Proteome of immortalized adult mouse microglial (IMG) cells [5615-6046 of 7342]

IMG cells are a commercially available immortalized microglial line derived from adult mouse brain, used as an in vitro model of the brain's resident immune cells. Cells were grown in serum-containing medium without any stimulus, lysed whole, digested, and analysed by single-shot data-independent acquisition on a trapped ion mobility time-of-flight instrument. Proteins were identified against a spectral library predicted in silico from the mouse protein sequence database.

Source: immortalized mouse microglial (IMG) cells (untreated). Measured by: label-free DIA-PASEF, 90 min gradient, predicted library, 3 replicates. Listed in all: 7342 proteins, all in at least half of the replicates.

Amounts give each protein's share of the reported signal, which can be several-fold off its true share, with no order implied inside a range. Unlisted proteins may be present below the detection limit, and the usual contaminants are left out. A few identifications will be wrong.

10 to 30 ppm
* 2010315B03Rik RIKEN cDNA 2010315B03 gene
* 2900026A02Rik RIKEN cDNA 2900026A02 gene
* 5730455P16Rik RIKEN cDNA 5730455P16 gene
* A630089N07Rik RIKEN cDNA A630089N07 gene
* Abca1 Phospholipid-transporting ATPase ABCA1
* Abcb1a ATP-dependent translocase ABCB1
* Abcd4 Lysosomal cobalamin transporter ABCD4
* Abhd14a Protein ABHD14A
* Abhd5 1-acylglycerol-3-phosphate O-acyltransferase ABHD5
* Abi2 Abl interactor 2
* Acss2 Acetyl-coenzyme A synthetase, cytoplasmic
* Adnp2 Activity-dependent neuroprotector homeobox protein 2
* Afdn Afadin
* Akap11 A kinase (PRKA) anchor protein 11
* Alas1 5-aminolevulinate synthase, non-specific, mitochondrial
* Alg6 Dolichyl pyrophosphate Man9GlcNAc2 alpha-1,3-glucosyltransferase
* Alkbh1 Nucleic acid dioxygenase ALKBH1
* Alkbh8 tRNA (carboxymethyluridine(34)-5-O)-methyltransferase ALKBH8
* Anapc11 Anaphase-promoting complex subunit 11
* Ank2 Ankyrin-2
* Ankrd28 Serine/threonine-protein phosphatase 6 regulatory ankyrin repeat subunit A
* Ap4m1 AP-4 complex subunit mu-1
* Aplf Aprataxin and PNK-like factor
* Appbp2 Amyloid protein-binding protein 2
* Arhgap44 Rho GTPase-activating protein 44
* Arid5b AT-rich interactive domain-containing protein 5B
* Arl2bp ADP-ribosylation factor-like protein 2-binding protein
* Arnt Aryl hydrocarbon receptor nuclear translocator
* Arpp19 cAMP-regulated phosphoprotein 19
* Arsa Arylsulfatase A
* Asf1a Histone chaperone ASF1A
* Asxl2 Putative Polycomb group protein ASXL2
* Atp11a Phospholipid-transporting ATPase IH
* Avl9 Late secretory pathway protein AVL9 homolog
* Bacc1 BPTF-associated chromatin complex component 1
* Bag5 BAG family molecular chaperone regulator 5
* Bahd1 Bromo adjacent homology domain-containing 1 protein
* Bcl2l1 Bcl-2-like protein 1
* Bend3 BEN domain-containing protein 3
* Birc5 Baculoviral IAP repeat-containing protein 5
* Brms1l Breast cancer metastasis-suppressor 1-like protein
* Btbd9 BTB/POZ domain-containing protein 9
* Bub1b Mitotic checkpoint serine/threonine-protein kinase BUB1 beta
* C1galt1c1 C1GALT1-specific chaperone 1
* C2cd2l Phospholipid transfer protein C2CD2L
* Ca13 Carbonic anhydrase 13
* Cabin1 Calcineurin-binding protein 1
* Calcoco1 Calcium-binding and coiled-coil domain-containing protein 1
* Camk1d Calcium/calmodulin-dependent protein kinase type 1D
* Casp2 Caspase-2
* Casp8ap2 CASP8-associated protein 2
* Cav2 Caveolin-2
* Cbx4 E3 SUMO-protein ligase CBX4
* Ccdc71l Coiled-coil domain-containing 71-like
* Ccdc88a Girdin
* Ccdc97 Coiled-coil domain-containing protein 97
* Ccnb1 G2/mitotic-specific cyclin-B1
* Ccnt2 Cyclin-T2
* Cd109 CD109 antigen
* Cd74 H-2 class II histocompatibility antigen gamma chain
* Cdan1 Codanin-1
* Cdc20 Cell division cycle protein 20 homolog
* Cdc45 Cell division control protein 45 homolog
* Cdk10 Cyclin-dependent kinase 10
* Cdpf1 Cysteine-rich DPF motif domain-containing protein 1
* Cds2 Phosphatidate cytidylyltransferase 2
* Cenpb Major centromere autoantigen B
* Cep192 Centrosomal protein 192
* Cep350 Centrosome-associated protein 350
* Cfap36 Cilia- and flagella-associated protein 36
* Chchd5 Coiled-coil-helix-coiled-coil-helix domain-containing protein 5
* Chmp7 Charged multivesicular body protein 7
* Ciao2b Cytosolic iron-sulfur assembly component 2B
* Ciz1 CDKN1A-interacting zinc finger protein 1
* Cldnd1 Claudin domain-containing protein 1
* Clec7a C-type lectin domain family 7 member A
* Clk1 Dual specificity protein kinase CLK1
* Clk2 Dual specificity protein kinase CLK2
* Cnih4 Protein cornichon homolog 4
* Cops7b COP9 signalosome complex subunit 7b
* Coq2 4-hydroxybenzoate polyprenyltransferase, mitochondrial
* Coq7 NADPH-dependent 3-demethoxyubiquinone 3-hydroxylase, mitochondrial
* Crlf2 Cytokine receptor-like factor 2
* Crls1 Cardiolipin synthase (CMP-forming)
* Csf2rb2 Interleukin-3 receptor class 2 subunit beta
* Csnk1g3 Casein kinase I isoform gamma-3
* Cyb561d2 Transmembrane reductase CYB561D2
* Cyth2 Cytohesin-2
* Dcp1b mRNA-decapping enzyme 1B
* Dcun1d2 DCN1-like protein 2
* Ddx59 Probable ATP-dependent RNA helicase DDX59
* Dennd2a DENN domain-containing protein 2A
* Depdc7 DEP domain-containing protein 7
* Dgat1 Diacylglycerol O-acyltransferase 1
* Dgke Diacylglycerol kinase epsilon
* Dgkh Diacylglycerol kinase eta
* Dhx34 Probable ATP-dependent RNA helicase DHX34
* Diablo Diablo IAP-binding mitochondrial protein
* Diaph3 Protein diaphanous homolog 3
* Dis3l DIS3-like exonuclease 1
* Dnajc19 Mitochondrial import inner membrane translocase subunit TIM14
* Dnm1 Dynamin-1
* Dock4 Dedicator of cytokinesis protein 4
* Dpm3 Dolichol-phosphate mannosyltransferase subunit 3
* Dram2 DNA damage-regulated autophagy modulator protein 2
* Dsn1 Kinetochore-associated protein DSN1 homolog
* Dus1l tRNA-dihydrouridine(16/17) synthase [NAD(P)(+)]-like
* Dusp9 Dual specificity protein phosphatase
* Dynll2 Dynein light chain 2, cytoplasmic
* Edrf1 Erythroid differentiation-related factor 1
* Eef2kmt Protein-lysine N-methyltransferase EEF2KMT
* Efr3b Protein EFR3 homolog B
* Egln1 Egl nine homolog 1
* Eif4a2 Eukaryotic initiation factor 4A-II
* Elmod2 ELMO domain-containing protein 2
* Epb41l5 Band 4.1-like protein 5
* Epc2 Enhancer of polycomb homolog 2
* Epn2 Epsin-2
* Erich1 Glutamate-rich 1
* Espl1 Separin
* Ext1 Exostosin-1
* Faap100 Fanconi anemia core complex-associated protein 100
* Fahd1 Oxaloacetate tautomerase FAHD1, mitochondrial
* Fam20b Glycosaminoglycan xylosylkinase
* Fanca Fanconi anemia group A protein homolog
* Farp2 FERM, ARHGEF and pleckstrin domain-containing protein 2
* Fbxl18 F-box and leucine-rich repeat protein 18
* Fbxl4 F-box/LRR-repeat protein 4
* Fbxo33 F-box only protein 33
* Fbxo42 F-box only protein 42
* Fbxo7 F-box only protein 7
* Fem1b Protein fem-1 homolog B
* Fem1c Protein fem-1 homolog C
* Fgd2 FYVE, RhoGEF and PH domain-containing protein 2
* Fhip2a FHF complex subunit HOOK interacting protein 2A
* Firrm FIGNL1-interacting regulator of recombination and mitosis
* Fmn1 Formin-1
* Fn3krp Ketosamine-3-kinase
* Foxred2 FAD-dependent oxidoreductase domain-containing protein 2
* Fryl FRY-like transcription coactivator
* Fscn2 Fascin-2
* Fzr1 Fizzy-related protein homolog
* G6pc3 Glucose-6-phosphatase 3
* Ganc Neutral alpha-glucosidase C
* Gas2l3 GAS2-like protein 3
* Gen1 Flap endonuclease GEN homolog 1
* Gga3 ADP-ribosylation factor-binding protein GGA3
* Ghdc GH3 domain-containing protein
* Gins2 DNA replication complex GINS protein PSF2
* Gkap1 G kinase-anchoring protein 1
* Gm7072 Predicted gene 7072
* Gpcpd1 Glycerophosphocholine phosphodiesterase GPCPD1
* Gpr89 Golgi pH regulator
* Grap GRB2-related adapter protein
* Grpel2 GrpE protein homolog 2, mitochondrial
* Gsta3 Glutathione S-transferase A3
* Gtpbp6 Putative GTP-binding protein 6
* Gtpbp8 GTP-binding protein 8
* Haus3 HAUS augmin-like complex subunit 3
* Haus5 HAUS augmin-like complex subunit 5
* Haus8 HAUS augmin-like complex subunit 8
* Hdac4 Histone deacetylase 4
* Hint3 Adenosine 5'-monophosphoramidase HINT3
* Hlcs Biotin--protein ligase
* Hook3 Protein Hook homolog 3
* Hps5 BLOC-2 complex member HPS5
* Hycc1 Hyccin
* Ice1 Little elongation complex subunit 1
* Igf1r Insulin-like growth factor 1 receptor
* Ikbkg NF-kappa-B essential modulator
* Il1rap Interleukin-1 receptor accessory protein
* Il2rg Cytokine receptor common subunit gamma
* Ing4 Inhibitor of growth protein 4
* Ino80b INO80 complex subunit B
* Ino80d INO80 complex subunit D
* Insr Insulin receptor
* Ints15 Integrator complex subunit 15
* Ip6k1 Inositol hexakisphosphate kinase 1
* Irf2bp1 Interferon regulatory factor 2-binding protein 1
* Itgal Integrin alpha-L
* Itsn1 Intersectin-1
* Jade2 E3 ubiquitin-protein ligase Jade-2
* Kank2 KN motif and ankyrin repeat domain-containing protein 2
* Kat2a Histone acetyltransferase KAT2A
* Kat6a Histone acetyltransferase KAT6A
* Katnb1 Katanin p80 WD40 repeat-containing subunit B1
* Kct2 Keratinocyte-associated transmembrane protein 2
* Kctd10 BTB/POZ domain-containing adapter for CUL3-mediated RhoA degradation protein 3
* Kdm1b Lysine-specific histone demethylase 1B
* Kdm4c Lysine-specific demethylase 4C
* Kdm5c Lysine-specific demethylase 5C
* Kiaa0513 Uncharacterized protein KIAA0513
* Kif18b Kinesin-like protein KIF18B
* Klhdc2 Kelch domain-containing protein 2
* Klhl42 Kelch-like protein 42
* Kmt5a N-lysine methyltransferase KMT5A
* Krit1 Krev interaction trapped protein 1
* L3mbtl3 Lethal(3)malignant brain tumor-like protein 3
* Lin54 Protein lin-54 homolog
* Lmbrd2 G-protein coupled receptor-associated protein LMBRD2
* Lpgat1 Acyl-CoA:lysophosphatidylglycerol acyltransferase 1
* Lrrc75a Leucine-rich repeat-containing protein 75A
* Lrrk2 Leucine-rich repeat serine/threonine-protein kinase 2
* Lrsam1 E3 ubiquitin-protein ligase LRSAM1
* Ly96 Lymphocyte antigen 96
* Man1a1 Mannosyl-oligosaccharide 1,2-alpha-mannosidase IA
* Map2k5 Dual specificity mitogen-activated protein kinase kinase 5
* Mapkapk3 MAP kinase-activated protein kinase 3
* Mast3 Microtubule-associated serine/threonine-protein kinase 3
* Mau2 MAU2 chromatid cohesion factor homolog
* Mbip MAP3K12-binding inhibitory protein 1
* Mbnl3 Muscleblind-like protein 3
* Med18 Mediator of RNA polymerase II transcription subunit 18
* Med6 Mediator of RNA polymerase II transcription subunit 6
* Melk Maternal embryonic leucine zipper kinase
* Mettl15 12S rRNA N(4)-cytidine methyltransferase METTL15
* Mfsd3 Major facilitator superfamily domain-containing protein 3
* Mgmt Methylated-DNA--protein-cysteine methyltransferase
* Micall2 MICAL-like protein 2
* Mms22l Protein MMS22-like
* Mmtag2 Multiple myeloma tumor-associated protein 2 homolog
* Mocs1 Molybdenum cofactor biosynthesis protein 1
* Msh3 DNA mismatch repair protein Msh3
* Mthfs 5-formyltetrahydrofolate cyclo-ligase
* Mtmr4 Phosphatidylinositol-3,5-bisphosphate 3-phosphatase MTMR4
* Mtres1 Mitochondrial transcription rescue factor 1
* Mus81 Structure-specific endonuclease subunit MUS81
* N4bp1 NEDD4-binding protein 1
* N4bp2l2 NEDD4-binding protein 2-like 2
* Naa38 N-alpha-acetyltransferase 38, NatC auxiliary subunit
* Nbr1 Next to BRCA1 gene 1 protein
* Ndc80 Kinetochore protein NDC80 homolog
* Ndor1 NADPH-dependent diflavin oxidoreductase 1
* Ndrg4 Protein NDRG4
* Ndufaf6 NADH dehydrogenase (ubiquinone) complex I, assembly factor 6
* Nfam1 NFAT activation molecule 1
* Ngrn Neugrin
* Niban1 Protein Niban 1
* Nlrx1 NLR family member X1
* Nmnat3 Nicotinamide/nicotinic acid mononucleotide adenylyltransferase 3
* Nsmce1 Non-structural maintenance of chromosomes element 1 homolog
* Nudt1 Oxidized purine nucleoside triphosphate hydrolase
* Oard1 ADP-ribose glycohydrolase OARD1
* Osbpl3 Oxysterol-binding protein-related protein 3
* Osbpl7 Oxysterol-binding protein
* Otud7b OTU domain-containing protein 7B
* Pank1 Pantothenate kinase 1
* Pank3 Pantothenate kinase 3
* Parp10 Protein mono-ADP-ribosyltransferase PARP10
* Pask PAS domain-containing serine/threonine-protein kinase
* Pcgf2 Polycomb group RING finger protein 2
* Pcif1 mRNA (2'-O-methyladenosine-N(6)-)-methyltransferase
* Pclaf PCNA-associated factor
* Pcmtd1 Protein-L-isoaspartate O-methyltransferase domain-containing protein 1
* Pcmtd2 Protein-L-isoaspartate O-methyltransferase domain-containing protein 2
* Pex19 Peroxisomal biogenesis factor 19
* Pex3 Peroxisomal biogenesis factor 3
* Pfkfb2 6-phosphofructo-2-kinase/fructose-2,6-bisphosphatase 2
* Phaf1 Phagosome assembly factor 1
* Phykpl 5-phosphohydroxy-L-lysine phospho-lyase
* Pign GPI ethanolamine phosphate transferase 1
* Pigo GPI ethanolamine phosphate transferase 3, catalytic subunit
* Pigw Glucosaminyl-phosphatidylinositol-acyltransferase PIGW
* Pir Pirin
* Pitpnm1 Membrane-associated phosphatidylinositol transfer protein 1
* Pja1 E3 ubiquitin-protein ligase Praja-1
* Plcg1 1-phosphatidylinositol 4,5-bisphosphate phosphodiesterase gamma-1
* Plod2 Procollagen-lysine,2-oxoglutarate 5-dioxygenase 2
* Plpp3 Phospholipid phosphatase 3
* Plxdc1 Plexin domain-containing protein 1
* Pms1 PMS1 homolog 1, mismatch repair system component
* Pnpla2 Patatin-like phospholipase domain-containing protein 2
* Polg DNA polymerase subunit gamma-1
* Polr3h DNA-directed RNA polymerase III subunit RPC8
* Pomgnt1 Protein O-linked-mannose beta-1,2-N-acetylglucosaminyltransferase 1
* Pomt2 Protein O-mannosyl-transferase 2
* Pop5 Ribonuclease P/MRP protein subunit POP5
* Pot1 Protection of telomeres protein 1
* Ppp2r1b Serine/threonine-protein phosphatase 2A 65 kDa regulatory subunit A beta isoform
* Prdm2 PR domain-containing 2, with ZNF domain
* Prmt6 Protein arginine N-methyltransferase 6
* Prrc2b Protein PRRC2B
* Psme3ip1 PSME3-interacting protein
* Pten Phosphatidylinositol 3,4,5-trisphosphate 3-phosphatase and dual-specificity protein phosphatase PTEN
* Ptprs Receptor-type tyrosine-protein phosphatase S
* Q8C5K5 Uncharacterized protein CXorf38 homolog
* Q91WD4 UPF0415 protein C7orf25 homolog
* Q9D9H8 Mitochondrial protein C2orf69 homolog
* R3hdm2 R3H domain-containing protein 2
* R3hdm4 R3H domain-containing protein 4
* Rab2b Ras-related protein Rab-2B
* Rab3il1 Guanine nucleotide exchange factor for Rab-3A
* Ralgapa1 Ral GTPase-activating protein subunit alpha-1
* Ralgapa2 Ral GTPase-activating protein subunit alpha-2
* Rangrf Ran guanine nucleotide release factor
* Rapgef2 Rap guanine nucleotide exchange factor 2
* Rapgef6 Rap guanine nucleotide exchange factor (GEF) 6
* Rasal1 RasGAP-activating-like protein 1
* Rassf1 Ras association domain-containing protein 1
* Rassf3 Ras association domain-containing protein 3
* Rb1 Retinoblastoma-associated protein
* Rbm12b2 RNA-binding protein 12B-B
* Rbms2 RNA-binding motif, single-stranded-interacting protein 2
* Rbsn Rabenosyn-5
* Rc3h1 Roquin-1
* Rcbtb1 RCC1 and BTB domain-containing protein 1
* Rchy1 RING finger and CHY zinc finger domain-containing protein 1
* Retreg1 Reticulophagy regulator 1
* Retreg2 Reticulophagy regulator 2
* Rhbdf2 Inactive rhomboid protein 2
* Ric1 Guanine nucleotide exchange factor subunit RIC1
* Rint1 RAD50-interacting protein 1
* Rlf Rearranged L-myc fusion sequence
* Rmdn2 Regulator of microtubule dynamics protein 2
* Rnaseh1 Ribonuclease H1
* Rnf121 E3 ubiquitin ligase Rnf121
* Rnf220 E3 ubiquitin-protein ligase Rnf220
* Rnf31 E3 ubiquitin-protein ligase RNF31
* Rnf4 E3 ubiquitin-protein ligase RNF4
* Rpap2 Putative RNA polymerase II subunit B1 CTD phosphatase Rpap2
* Rprd1a Regulation of nuclear pre-mRNA domain-containing protein 1A
* Rsrp1 Arginine/serine-rich protein 1
* Rxrb Retinoic acid receptor RXR-beta
* Sbno2 Protein strawberry notch homolog 2
* Sec22a Vesicle-trafficking protein SEC22a
* Senp5 Sentrin-specific protease 5
* Senp6 Sentrin-specific protease 6
* Serinc1 Serine incorporator 1
* Serinc3 Serine incorporator 3
* Sft2d3 Vesicle transport protein SFT2C
* Sh2d3c SH2 domain-containing protein 3C
* Sh3glb2 Endophilin-B2
* Slc19a1 Reduced folate transporter
* Slc1a4 Neutral amino acid transporter A
* Slc25a15 Mitochondrial ornithine transporter 1
* Slc35b1 Solute carrier family 35 member B1
* Slc37a4 Solute carrier family 37 (glucose-6-phosphate transporter), member 4
* Slc38a9 Neutral amino acid transporter 9
* Slc39a3 Zinc transporter ZIP3
* Slc8a1 Sodium/calcium exchanger 1
* Smcr8 Guanine nucleotide exchange protein SMCR8
* Smpd1 Sphingomyelin phosphodiesterase
* Snx24 Sorting nexin-24
* Spdl1 Protein Spindly
* Spryd3 SPRY domain-containing 3
* Ssh3 Protein phosphatase Slingshot homolog 3
* St14 Suppressor of tumorigenicity 14 protein homolog
* St6galnac4 Alpha-N-acetyl-neuraminyl-2,3-beta-galactosyl-1,3-N-acetyl-galactosaminide alpha-2,6-sialyltransferase
* St7 Suppressor of tumorigenicity 7 protein
* Stat2 Signal transducer and activator of transcription 2
* Stat5a Signal transducer and activator of transcription 5A
* Stim2 Stromal interaction molecule 2
* Stk11ip Serine/threonine-protein kinase 11-interacting protein
* Stk17b Serine/threonine-protein kinase 17B
* Stx6 Syntaxin-6
* Suv39h1 Histone-lysine N-methyltransferase SUV39H1
* Tab2 TGF-beta-activated kinase 1 and MAP3K7-binding protein 2
* Tacc3 Transforming acidic coiled-coil-containing protein 3
* Tada1 Transcriptional adapter 1
* Taf1d TATA box-binding protein-associated factor RNA polymerase I subunit D
* Tasor2 Protein TASOR 2
* Tbc1d25 TBC1 domain family member 25
* Telo2 Telomere length regulation protein TEL2 homolog
* Ticrr Treslin
* Tle4 Transducin-like enhancer protein 4
* Tlk2 Serine/threonine-protein kinase tousled-like 2
* Tm6sf1 Transmembrane 6 superfamily member 1
* Tm7sf3 Transmembrane 7 superfamily member 3
* Tmco6 Transmembrane and coiled-coil domain-containing protein 6
* Tmed8 Protein TMED8
* Tmem176b Transmembrane protein 176B
* Tmem242 Transmembrane protein 242
* Tmem268 Transmembrane protein 268
* Tmem59 Transmembrane protein 59
* Tmem63b Mechanosensitive cation channel TMEM63B
* Tonsl Tonsoku-like protein
* Tpm1 Tropomyosin alpha-1 chain
* Traf3 TNF receptor-associated factor 3
* Traf6 TNF receptor-associated factor 6
* Trdmt1 tRNA (cytosine(38)-C(5))-methyltransferase
* Trim13 E3 ubiquitin-protein ligase TRIM13
* Trim26 Tripartite motif-containing protein 26
* Trim59 Tripartite motif-containing protein 59
* Trim65 E3 ubiquitin-protein ligase TRIM65
* Trmt13 tRNA:m(4)X modification enzyme TRM13 homolog
* Trpc4ap Short transient receptor potential channel 4-associated protein
* Trub2 Pseudouridylate synthase TRUB2, mitochondrial
* Tsen15 tRNA-splicing endonuclease subunit Sen15
* Tspan14 Tetraspanin-14
* Tspyl1 Testis-specific Y-encoded-like protein 1
* Ttc13 Tetratricopeptide repeat domain 13
* Ttc14 Tetratricopeptide repeat protein 14
* Ttc7a Tetratricopeptide repeat protein 7A
* Ttll11 Tubulin polyglutamylase TTLL11
* Tubal3 Tubulin alpha chain-like 3
* U2af1l4 Splicing factor U2AF 26 kDa subunit
* Ube2s Ubiquitin-conjugating enzyme E2 S
* Ube2t Ubiquitin-conjugating enzyme E2 T
* Ube3b Ubiquitin-protein ligase E3B
* Ubn1 Ubinuclein-1
* Ubtd1 Ubiquitin domain-containing protein 1
* Ulk1 Serine/threonine-protein kinase ULK1
* Uqcc5 Ubiquinol-cytochrome c reductase complex assembly factor 5
* Usb1 U6 snRNA phosphodiesterase 1
* Usp22 Ubiquitin carboxyl-terminal hydrolase 22
* Usp30 Ubiquitin carboxyl-terminal hydrolase 30
* Vezt Vezatin
* Wdr20 WD repeat-containing protein 20
* Wdr44 WD repeat-containing protein 44
* Wdr53 WD repeat-containing protein 53
* Wdtc1 WD and tetratricopeptide repeats protein 1
* Wrnip1 ATPase WRNIP1
* Yju2b Probable splicing factor YJU2B
* Zbed6 Zinc finger BED domain-containing protein 6
* Zbtb1 Zinc finger and BTB domain-containing protein 1
* Zdhhc17 Palmitoyltransferase ZDHHC17
* Zfp292 Zinc finger protein 292
* Zfp362 Zinc finger protein 362
* Zfp715 Zinc finger protein 715
* Zfp872 Zinc finger protein 872
* Zfp953 Zinc finger protein 953
* Zfp958 Zinc finger protein 958
* Zfp960 Zinc finger protein 97
* Zfyve26 Zinc finger FYVE domain-containing protein 26
* Zmym5 Zinc finger MYM-type protein 5
* Znf12 Zinc finger protein 12
* Znf280d Zinc finger protein 280D
* Znf319 Zinc finger protein 319
* Znf346 Zinc finger protein 346
* Znf609 Zinc finger protein 609
* Znf830 Zinc finger protein 830
* Zscan26 Zinc finger and SCAN domain-containing protein 26